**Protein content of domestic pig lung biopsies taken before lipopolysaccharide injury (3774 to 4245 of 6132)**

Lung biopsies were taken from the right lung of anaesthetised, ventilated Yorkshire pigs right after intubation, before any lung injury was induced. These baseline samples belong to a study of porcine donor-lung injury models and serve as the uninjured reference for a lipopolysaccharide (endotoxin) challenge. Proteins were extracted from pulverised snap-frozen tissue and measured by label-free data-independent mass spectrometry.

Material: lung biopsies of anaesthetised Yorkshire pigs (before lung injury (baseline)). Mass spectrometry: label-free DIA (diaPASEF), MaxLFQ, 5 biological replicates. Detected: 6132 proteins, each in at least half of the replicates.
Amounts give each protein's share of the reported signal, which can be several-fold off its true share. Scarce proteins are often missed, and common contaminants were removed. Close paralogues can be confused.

symbol,protein,abundance (ppm)
TRAPPC12,Trafficking protein particle complex subunit 12,25
NOVA2,NOVA alternative splicing regulator 2,25
A0A5G2QS81,Phosphoribosylformylglycinamidine synthase N-terminal domain-containing protein,25
EXOC8,Exocyst complex component 8,25
DPY19L1,Dpy-19 like C-mannosyltransferase 1,25
MPP7,MAGUK p55 scaffold protein 7,25
NIT1,Deaminated glutathione amidase isoform X2,25
TRIM21,RING-type E3 ubiquitin transferase,25
ISCA2,Iron-sulfur cluster assembly 2,25
DPF2,Double PHD fingers 2,25
F1S1X1,,25
ISCU,Iron-sulfur cluster assembly enzyme,25
OS9,Endoplasmic reticulum lectin,25
TUBGCP2,Gamma-tubulin complex component,25
MBD2,Methyl-CpG binding domain protein 2,25
TOE1,"Target of EGR1, exonuclease",25
EMG1,EMG1 N1-specific pseudouridine methyltransferase,25
TCOF1,Treacle ribosome biosis factor 1,25
DRAM2,DNA damage regulated autophagy modulator 2,25
GGA3,"Golgi associated, gamma adaptin ear containing, ARF binding protein 3",25
COA6,Cytochrome c oxidase assembly factor 6,25
SBF1,SET binding factor 1,25
UPF2,UPF2 regulator of nonsense mediated mRNA decay,25
F1SGL8,,25
ALPL,Alkaline phosphatase,25
CCZ1,Vacuolar fusion protein CCZ1 homolog,25
CYBA,Cytochrome b-245 light chain,25
PCIF1,Phosphorylated CTD interacting factor 1,25
HDAC3,Histone deacetylase 3,25
OTUD6B,ubiquitinyl hydrolase 1,25
A0A287A3B7,,25
LOC102161654,Ig-like domain-containing protein,25
COG2,Conserved oligomeric Golgi complex subunit 2,25
KHNYN,KH and NYN domain containing,25
RIPOR1,RHO family interacting cell polarization regulator 1,25
NEU1,Sialidase-1,25
LYAR,Ly1 antibody reactive,25
ENOPH1,Enolase-phosphatase E1,25
F10,Coagulation factor X,25
BOLA2B,BolA-like protein 2,25
TRAPPC2L,Trafficking protein particle complex subunit 2-like protein,25
MAPKAPK3,non-specific serine/threonine protein kinase,25
RABAC1,Prenylated Rab acceptor protein 1,25
ATP9A,Phospholipid-transporting ATPase,25
AQR,RNA helicase aquarius,25
LOC641352,Caspase-14,25
QTRT1,Queuine tRNA-ribosyltransferase catalytic subunit 1,25
C2H11orf58,Small acidic protein,25
TIMP3,Metalloproteinase inhibitor 3,25
NCOA2,Nuclear receptor coactivator,25
ARID1A,AT-rich interaction domain 1A,25
FIBP,Acidic fibroblast growth factor intracellular-binding protein isoform b,25
YLPM1,YLP motif containing 1,25
A0A5G2RGZ7,,25
CCS,Superoxide dismutase copper chaperone,25
DCLK1,Doublecortin like kinase 1,25
ESRP2,Epithelial splicing regulatory protein 2,25
CPSF2,Cleavage and polyadenylation specificity factor subunit 2,25
GTPBP4,Nucleolar GTP-binding protein 1,24
TRIP6,Thyroid hormone receptor interactor 6,24
LIG3,DNA ligase,24
LYPLAL1,palmitoyl-protein hydrolase,24
RPS6KB1,Ribosomal protein S6 kinase,24
VPS18,Vacuolar protein sorting-associated protein 18 homolog,24
ITCH,E3 ubiquitin-protein ligase,24
GUCY1A1,guanylate cyclase,24
WDR48,WD repeat-containing protein 48,24
EEFSEC,"Eukaryotic elongation factor, selenocysteine-tRNA specific",24
STAU1,Staufen double-stranded RNA binding protein 1,24
EMC7,Endoplasmic reticulum membrane protein complex subunit 7,24
TMEM201,Transmembrane protein 201,24
LOC100510917,glutathione transferase,24
CASP10,Caspase 10,24
IPO9,Importin 9,24
FRYL,FRY like transcription coactivator,24
ADGRL2,Adhesion G protein-coupled receptor L2,24
COMMD10,COMM domain containing 10,24
CAMK1D,Calcium/calmodulin dependent protein kinase ID,24
PIK3R1,Phosphatidylinositol 3-kinase regulatory subunit alpha isoform 2,24
FRMD8,FERM domain containing 8,24
CDV3,CDV3 homolog,24
UBR1,E3 ubiquitin-protein ligase,24
MORF4L1,Mortality factor 4 like 1,24
CDK17,Cyclin dependent kinase 17,24
TRAPPC8,Trafficking protein particle complex subunit 8,24
ASCC2,Activating signal cointegrator 1 complex subunit 2,24
WASL,Actin nucleation-promoting factor WASL,24
SERINC1,Serine incorporator 1,24
DEGS1,sphingolipid 4-desaturase,24
DDX18,ATP-dependent RNA helicase,24
DDX19A,RNA helicase,24
PPP1R3D,Protein phosphatase 1 regulatory subunit,24
IRF2BPL,Interferon regulatory factor 2 binding protein like,24
C2CD5,C2 calcium dependent domain containing 5,24
NIPBL,Nipped-B protein,24
PAPOLA,Poly(A) polymerase,24
DCP1A,mRNA-decapping enzyme 1A,24
IGFALS,Acid-labile subunit,24
MECR,Mitochondrial trans-2-enoyl-CoA reductase,24
LRRK1,non-specific serine/threonine protein kinase,24
CRNKL1,Crooked neck pre-mRNA splicing factor 1,24
DYNLT1,Dynein light chain Tctex-type 1,24
PYM1,"PYM homolog 1, exon junction complex associated factor",24
LDLRAP1,Low density lipoprotein receptor adaptor protein 1,24
PARG,poly(ADP-ribose) glycohydrolase,24
ARHGAP35,Rho GTPase-activating protein 35,24
TFCP2,Alpha-globin transcription factor CP2 isoform 1,24
ODR4,Protein odr-4 homolog,24
DCAKD,Dephospho-CoA kinase domain-containing protein,24
ANAPC4,Anaphase-promoting complex subunit 4,24
CLPTM1,CLPTM1 regulator of GABA type A receptor forward trafficking,24
TERF2,Telomeric repeat-binding factor 2,24
RASSF2,Ras association domain family member 2,24
CPD,Carboxypeptidase D,24
ABCD1,ATP binding cassette subfamily D member 1,24
BCKDHB,Branched chain keto acid dehydrogenase E1 subunit beta,24
USP8,Ubiquitin carboxyl-terminal hydrolase 8 isoform a,24
EFNB1,Ephrin-B1,24
CWC27,CWC27 spliceosome associated cyclophilin,24
MIOS,GATOR complex protein MIOS isoform X1,24
MOV10,RNA helicase,24
LYPLA2,palmitoyl-protein hydrolase,24
ELOVL5,Elongation of very long chain fatty acids protein 5,24
PIR,Pirin,24
F6Q8S8,Ig-like domain-containing protein,24
LAMTOR4,Ragulator complex protein LAMTOR4,24
MAIP1,Matrix AAA peptidase interacting protein 1,24
CLEC11A,C-type lectin domain containing 11A,24
METAP1,Methionine aminopeptidase,24
ZC3H7B,Zinc finger CCCH domain-containing protein 7B,24
ARHGAP30,Rho GTPase activating protein 30,24
KPNA1,Karyopherin subunit alpha 1,24
MTMR6,phosphatidylinositol-3-phosphatase,23
ALG12,Mannosyltransferase,23
MICAL2,F-actin monooxygenase,23
SCRN3,Secernin 3,23
GOLGA2,Golgin subfamily A conserved domain-containing protein,23
MDP1,Magnesium dependent phosphatase 1,23
CCDC12,Coiled-coil domain containing 12,23
LMAN2L,"Lectin, mannose binding 2 like",23
DPP9,Dipeptidyl peptidase 9,23
TBC1D10A,TBC1 domain family member 10A,23
DENND3,DENN domain containing 3,23
SLC9A1,Sodium/hydrogen exchanger,23
NUP35,Nucleoporin NUP53,23
PBDC1,Polysaccharide biosynthesis domain containing 1,23
RIN3,Ras and Rab interactor 3,23
FTO,Alpha-ketoglutarate-dependent dioxygenase FTO,23
SRBD1,S1 RNA binding domain 1,23
ALDH1A2,Aldehyde dehydrogenase 1 family member A2,23
GHITM,Growth hormone-inducible transmembrane protein,23
STARD5,StAR related lipid transfer domain containing 5,23
FKBP8,peptidylprolyl isomerase,23
C12H17orf49,Chromatin complexes subunit BAP18 isoform 1,23
UEVLD,UEV and lactate/malate dehyrogenase domains,23
IMPDH1,Inosine-5'-monophosphate dehydrogenase,23
RPTOR,Regulatory associated protein of MTOR complex 1,23
TMEM11,Transmembrane protein 11,23
ATXN3,ubiquitinyl hydrolase 1,23
VILL,Villin like,23
UBE2G1,Ubiquitin conjugating enzyme E2 G1,23
HMGCS1,Hydroxymethylglutaryl-CoA synthase,23
RAB31,"RAB31, member RAS onco family",23
FLAD1,FAD synthase,23
LOC100153094,glutathione transferase,23
LOC100516039,C-C motif chemokine,23
DIABLO,Direct IAP-binding protein with low pI,23
RRP12,Ribosomal RNA processing 12 homolog,23
EXOSC2,Ribosomal RNA-processing protein 4,23
GHDC,GH3 domain containing,23
SLC27A4,Solute carrier family 27 member 4,23
AHR,Aryl hydrocarbon receptor,23
CGAS,Cyclic GMP-AMP synthase,23
EXOSC7,Exosome component 7,23
TRIM2,Tripartite motif containing 2,23
GOLM1,Golgi membrane protein 1,23
GNPNAT1,Glucosamine 6-phosphate N-acetyltransferase,23
NT5C3A,5'-nucleotidase,23
HBZ,Hemoglobin subunit zeta,23
RDH14,Retinol dehydrogenase 14,23
JAK3,Tyrosine-protein kinase,23
PIGS,GPI transamidase component PIG-S,23
NUDT2,Bis(5'-nucleosyl)-tetraphosphatase [asymmetrical],23
FZD2,Frizzled-2,23
RNF20,E3 ubiquitin protein ligase,23
DUOX2,Dual oxidase 2,23
CAMK1,Calcium/calmodulin dependent protein kinase I,23
ARHGAP9,Rho GTPase activating protein 9,23
ITGA4,Integrin alpha-4 isoform 1 preproprotein,23
RPE,Ribulose-phosphate 3-epimerase,23
CANT1,Calcium activated nucleotidase 1,23
PPP2R1B,Serine/threonine-protein phosphatase 2A 65 kDa regulatory subunit A beta isoform,23
DTD2,D-aminoacyl-tRNA deacylase,23
XRCC1,X-ray repair cross complementing 1,23
MRPS22,Mitochondrial ribosomal protein S22,23
ARHGAP6,Rho GTPase activating protein 6,23
NELFA,Negative elongation factor complex member A,23
DPH5,diphthine methyl ester synthase,23
CRTAP,Cartilage associated protein,23
DTYMK,dTMP kinase,23
MARCKSL1,MARCKS like 1,23
DRAP1,DR1 associated protein 1,23
NPR1,Guanylate cyclase,23
CLPTM1L,CLPTM1 like,23
MPDZ,Multiple PDZ domain crumbs cell polarity complex component,23
ANXA8,Annexin,23
MARK3,non-specific serine/threonine protein kinase,23
PADI4,Protein-arginine deiminase,23
SNX30,Sorting nexin family member 30,23
TAMM41,"Phosphatidate cytidylyltransferase, mitochondrial",23
HDAC10,Histone deacetylase 10,23
SYMPK,Symplekin scaffold protein,23
RNASEH2A,Ribonuclease,23
CPN1,Carboxypeptidase N catalytic chain,23
RTKN,Rhotekin,23
APLP2,Amyloid beta like protein 2,23
LAGE3,L antigen family member 3,23
ITPR2,"Inositol 1,4,5-trisphosphate receptor",23
UBE3A,Ubiquitin-protein ligase E3A,23
COG4,Conserved oligomeric Golgi complex subunit 4,23
D2HGDH,D-2-hydroxyglutarate dehydrogenase,23
JAM2,Junctional adhesion molecule 2,23
SPNS1,Sphingolipid transporter 1 (putative),23
DYNLT3,Dynein light chain Tctex-type 3,22
TMEM214,Transmembrane protein 214,22
APBB2,Amyloid beta protein binding family B member 2,22
HDGFL3,HDGF like 3,22
COQ9,Ubiquinone biosynthesis protein,22
DOCK7,Dedicator of cytokinesis 7,22
MATN2,Matrilin 2,22
MBLAC2,Metallo-beta-lactamase domain containing 2,22
MRTO4,Ribosome assembly factor mrt4,22
A0A287A3I4,CMP/dCMP-type deaminase domain-containing protein,22
NXF1,Nuclear RNA export factor 1,22
RIOX2,Bifunctional lysine-specific demethylase and histidyl-hydroxylase,22
EIF2D,Eukaryotic translation initiation factor 2D,22
DNAJC7,DnaJ heat shock protein family (Hsp40) member C7,22
DUSP23,Dual specificity phosphatase 23,22
DPM3,Dolichol-phosphate mannosyltransferase subunit 3,22
PARS2,proline--tRNA ligase,22
MRPS6,Mitochondrial ribosomal protein S6,22
PGLYRP2,N-acetylmuramoyl-L-alanine amidase,22
UBE2B,Ubiquitin-conjugating enzyme E2 B,22
SERINC5,Serine incorporator 5,22
RRS1,Ribosome biogenesis regulatory protein,22
PPP4R3A,Protein phosphatase 4 regulatory subunit 3A,22
GOLGA3,Golgin A3,22
DAGLB,sn-1-specific diacylglycerol lipase,22
PARP4,Poly [ADP-ribose] polymerase,22
PRKCI,Protein kinase C,22
RAB24,"RAB24, member RAS onco family",22
ZNF638,Zinc finger protein 638,22
RNF126,E3 ubiquitin-protein ligase RNF115,22
ECE1,Endothelin converting enzyme 1,22
MLKL,Mixed lineage kinase domain like pseudokinase,22
ADCY3,Adenylate cyclase type 3,22
EDC3,Enhancer of mRNA-decapping protein 3,22
WDR43,WD repeat domain 43,22
USP4,ubiquitinyl hydrolase 1,22
FOXP1,Forkhead box P1,22
P51781,Glutathione S-transferase alpha M14,22
PARL,Presenilin associated rhomboid like,22
MARK2,non-specific serine/threonine protein kinase,22
GPC4,Glypican 4,22
RETREG3,Reticulophagy regulator 3,22
DAP3,Death associated protein 3,22
OPLAH,"5-oxoprolinase, ATP-hydrolysing",22
WDR36,WD repeat domain 36,22
OPTN,Optineurin,22
TRIM16,Tripartite motif containing 16,22
SHROOM2,Shroom family member 2,22
PKLR,Pyruvate kinase,22
TPD52L1,TPD52 like 1,22
ST3GAL1,"ST3 beta-galactoside alpha-2,3-sialyltransferase 1",22
FHL5,Four and a half LIM domains protein 5,22
ATXN2,Ataxin 2,22
CLASP2,Cytoplasmic linker associated protein 2,22
PLEKHA6,Pleckstrin homology domain containing A6,22
PILRA,Ig-like domain-containing protein,22
UQCC1,Ubiquinol-cytochrome c reductase complex assembly factor 1,22
WDR4,tRNA (guanine-N(7)-)-methyltransferase non-catalytic subunit WDR4,22
ENPP5,Ectonucleotide pyrophosphatase/phosphodiesterase family member 5,22
EXTL2,Exostosin like glycosyltransferase 2,22
ITGAM,Integrin subunit alpha M,22
COMMD9,COMM domain containing 9,22
PLEKHA1,Pleckstrin homology domain containing A1,22
HACL1,2-hydroxyacyl-CoA lyase 1,22
NELFCD,Negative elongation factor D,22
EML1,EMAP like 1,22
MAN1C1,"alpha-1,2-Mannosidase",22
FGD4,"FYVE, RhoGEF and PH domain containing 4",22
PIGU,Phosphatidylinositol glycan anchor biosynthesis class U,22
PREX1,"Phosphatidylinositol-3,4,5-trisphosphate dependent Rac exchange factor 1",22
LAS1L,LAS1 like ribosome biosis factor,22
SLC16A7,Monocarboxylate transporter 2,22
NDUFA7,NADH dehydrogenase [ubiquinone] 1 alpha subcomplex subunit 7,22
KIF3B,Kinesin-like protein,22
CNOT10,CCR4-NOT transcription complex subunit 10,22
ATP11A,Phospholipid-transporting ATPase,22
TACC1,Transforming acidic coiled-coil-containing protein 1 isoform 10,22
ACBD5,Acyl-CoA-binding domain-containing protein 5,22
EPB41L1,Protein 4.1,22
CC2D1B,Coiled-coil and C2 domain containing 1B,22
ASNS,Asparagine synthetase [glutamine-hydrolyzing],22
EMILIN2,Elastin microfibril interfacer 2,22
A0A5G2QNQ5,Nesprin-1,22
ELP1,Elongator complex protein 1,22
GRK3,G protein-coupled receptor kinase,21
MCEE,"Methylmalonyl-CoA epimerase, mitochondrial",21
CTDSPL,protein-serine/threonine phosphatase,21
RRAD,GTP-binding protein,21
ASH2L,"ASH2 like, histone lysine methyltransferase complex subunit",21
ZNF326,Zinc finger protein 326,21
SPOCK2,Testican-2,21
HECTD3,HECT domain E3 ubiquitin protein ligase 3,21
SPRYD4,SPRY domain containing 4,21
RAB11FIP5,Rab11 family-interacting protein 5,21
STX8,Syntaxin 8,21
GATAD2A,GATA zinc finger domain containing 2A,21
DNM1,dynamin GTPase,21
SHANK3,SH3 and multiple ankyrin repeat domains 3,21
NT5DC1,5'-nucleotidase domain containing 1,21
BRCC3,Lys-63-specific deubiquitinase,21
RABGEF1,Rab5 GDP/GTP exchange factor,21
TMED1,Transmembrane p24 trafficking protein 1,21
PPIL2,RING-type E3 ubiquitin transferase,21
NFU1,"NFU1 iron-sulfur cluster scaffold homolog, mitochondrial",21
CNOT9,CCR4-NOT transcription complex subunit 9,21
CLEC16A,C-type lectin domain containing 16A,21
ITGB4,Integrin beta,21
STUB1,STIP1 homology and U-box containing protein 1,21
SMNDC1,Survival motor neuron domain containing 1,21
STX6,Syntaxin 6,21
CMTR1,Cap-specific mRNA (nucleoside-2'-O-)-methyltransferase 1,21
CHTOP,Chromatin target of PRMT1,21
USP24,ubiquitinyl hydrolase 1,21
PPOX,Protoporphyrinogen oxidase,21
DTX3L,E3 ubiquitin-protein ligase,21
GTF3C5,Ral transcription factor IIIC subunit 5,21
ARHGEF18,Rho/Rac guanine nucleotide exchange factor 18,21
GSDMA,Gasdermin A,21
ARIH2,RBR-type E3 ubiquitin transferase,21
EXOSC9,Exosome complex component RRP45,21
LGALS8,Galectin,21
TBK1,TANK binding kinase 1,21
COPS7B,COP9 signalosome subunit 7B,21
CLN5,CLN5 intracellular trafficking protein,21
PAPSS2,3'-phosphoadenosine 5'-phosphosulfate synthase 2,21
COG6,Conserved oligomeric Golgi complex subunit 6,21
L3MBTL3,L3MBTL histone methyl-lysine binding protein 3,21
BCAS2,Pre-mRNA-splicing factor SPF27,21
PREB,Prolactin regulatory element-binding protein,21
HCCS,Holocytochrome c-type synthase,21
SRRM1,Serine and arginine repetitive matrix 1,21
DEF6,DEF6 guanine nucleotide exchange factor,21
PLCL1,Phosphoinositide phospholipase C,21
POFUT2,GDP-fucose protein O-fucosyltransferase 2,21
POLR1A,DNA-directed RNA polymerase subunit,21
PHF6,PHD finger protein 6,21
PRPF38B,Pre-mRNA-splicing factor 38B,21
PLPP6,Phospholipid phosphatase 6,21
ISY1,ISY1 splicing factor homolog,21
GPR108,G protein-coupled receptor 108,21
CENPA,Centromere protein A,21
NAALAD2,N-acetylated alpha-linked acidic dipeptidase 2,21
GATM,"Glycine amidinotransferase, mitochondrial",21
ABCB8,Mitochondrial potassium channel ATP-binding subunit,21
MFAP5,Microfibril associated protein 5,21
BIRC6,Baculoviral IAP repeat containing 6,21
HOGA1,"4-hydroxy-2-oxoglutarate aldolase, mitochondrial",21
MCM4,DNA replication licensing factor MCM4,21
PIK3C2A,Phosphatidylinositol-4-phosphate 3-kinase catalytic subunit type 2 alpha,21
ANKS1A,Ankyrin repeat and sterile alpha motif domain containing 1A,21
ELF1,E74 like ETS transcription factor 1,21
RANBP9,RAN binding protein 9,21
TRIM56,Tripartite motif containing 56,21
PLTP,Phospholipid transfer protein,21
TANC1,"Tetratricopeptide repeat, ankyrin repeat and coiled-coil containing 1",21
MAD1L1,Mitotic arrest deficient 1 like 1,21
FUT8,"Alpha-(1,6)-fucosyltransferase",21
MZB1,Marginal zone B-and B1-cell-specific protein,21
YTHDF3,YTH domain-containing family protein,21
IL33,Interleukin-33,21
MRPL39,Mitochondrial ribosomal protein L39,21
ALG6,"Alpha-1,3-glucosyltransferase",21
YIPF3,Protein YIPF3,21
PPIE,Peptidyl-prolyl cis-trans isomerase E,21
TPK1,Thiamine pyrophosphokinase,21
TBC1D13,TBC1 domain family member 13,21
METTL9,Methyltransferase like 9,21
POLR2G,DNA-directed RNA polymerase subunit,21
A0A8W4FEK6,Ig-like domain-containing protein,21
PHACTR2,Phosphatase and actin regulator,21
A0A287BIW1,,21
TNNT3,"Troponin T, fast skeletal muscle",21
PES1,Pescadillo homolog,21
DNAJC9,DnaJ homolog subfamily C member 9,21
TSPAN6,Tetraspanin,21
CASS4,Cas scaffolding protein family member 4,21
PTPN2,Tyrosine-protein phosphatase non-receptor type,21
DAAM1,Dishevelled associated activator of morphosis 1,21
ABHD11,Abhydrolase domain containing 11,21
GALNT1,Polypeptide N-acetylgalactosaminyltransferase,21
PRKD2,Serine/threonine-protein kinase,21
HMGN5,High mobility group nucleosome-binding domain-containing protein 5,20
IRAK3,Interleukin 1 receptor associated kinase 3,20
HDHD5,Haloacid dehalogenase like hydrolase domain containing 5,20
INTS9,Integrator complex subunit 9,20
CTDSPL2,CTD small phosphatase like 2,20
SPRYD7,SPRY domain-containing protein 7,20
JAM3,Junctional adhesion molecule 3,20
NT5DC2,5'-nucleotidase domain containing 2,20
PITRM1,Pitrilysin metalloproteinase 1,20
UCHL1,Ubiquitin carboxyl-terminal hydrolase isozyme L1,20
COG7,Conserved oligomeric Golgi complex subunit 7,20
NUDT19,Acyl-coenzyme A diphosphatase NUDT19,20
MTMR12,Myotubularin related protein 12,20
RELCH,LisH domain and HEAT repeat-containing protein KIAA1468 isoform b,20
A0A5G2R8R5,,20
ARIH1,RBR-type E3 ubiquitin transferase,20
LOC110255361,VLIG-type G domain-containing protein,20
BRD3,Bromodomain containing 3,20
DYNLRB2,Dynein light chain roadblock,20
CDH6,Cadherin 6,20
ERG,ETS transcription factor ERG,20
MOB2,MOB kinase activator 2,20
BORCS6,BLOC-1-related complex subunit 6,20
RNASEL,2-5A-dependent ribonuclease,20
DARS2,"Aspartyl-tRNA synthetase 2, mitochondrial",20
PAOX,Polyamine oxidase,20
CYBC1,Essential for reactive oxygen species protein,20
ACSF3,Acyl-CoA synthetase family member 3,20
SRPX,Sushi repeat containing protein X-linked,20
CWF19L1,CWF19 like cell cycle control factor 1,20
STX5,Syntaxin 5,20
PPP4R1,Protein phosphatase 4 regulatory subunit 1,20
AKAP8L,A-kinase anchor protein 8-like isoform X1,20
MTHFR,Methylenetetrahydrofolate reductase,20
MTM1,"Phosphatidylinositol-3,5-bisphosphate 3-phosphatase",20
PRKD1,Serine/threonine-protein kinase,20
HK2,hexokinase,20
GNG5,Guanine nucleotide-binding protein subunit gamma,20
GORASP1,Golgi reassembly stacking protein 1,20
POLD1,DNA polymerase,20
MIDEAS,Mitotic deacetylase associated SANT domain protein,20
PAWR,Pro-apoptotic WT1 regulator,20
BCKDK,Protein-serine/threonine kinase,20
DNAJC10,DnaJ homolog subfamily C member 10,20
ENO2,phosphopyruvate hydratase,20
TMEM63A,CSC1-like protein 1,20
SELENOO,Selenoprotein O,20
NHLRC3,NHL repeat containing 3,20
MGAT1,"Alpha-1,3-mannosyl-glycoprotein 2-beta-N-acetylglucosaminyltransferase",20
LOC110257570,TRPM8 channel-associated factor 2 isoform X1,20
L2HGDH,L-2-hydroxyglutarate dehydrogenase,20
RARS2,arginine--tRNA ligase,20
AOAH,Acyloxyacyl hydrolase,20
IL1RAP,Interleukin 1 receptor accessory protein,20
PSME4,Proteasome activator complex subunit 4,20
GNA14,G protein subunit alpha 14,20
TMTC3,dolichyl-phosphate-mannose--protein mannosyltransferase,20
FLT1,receptor protein-tyrosine kinase,20
LRRK2,non-specific serine/threonine protein kinase,20
SUGCT,Succinyl-CoA:glutarate-CoA transferase,20
MRPL40,Mitochondrial ribosomal protein L40,20
PAG1,Phosphoprotein membrane anchor with glycosphingolipid microdomains 1,20
GOLT1B,Golgi transport 1B,20
KIAA2013,KIAA2013,20
CCN2,CCN family member 2,20
TBC1D10B,TBC1 domain family member 10B,20
SP1,Sp1 transcription factor,20
SCO1,Synthesis of cytochrome C oxidase 1,20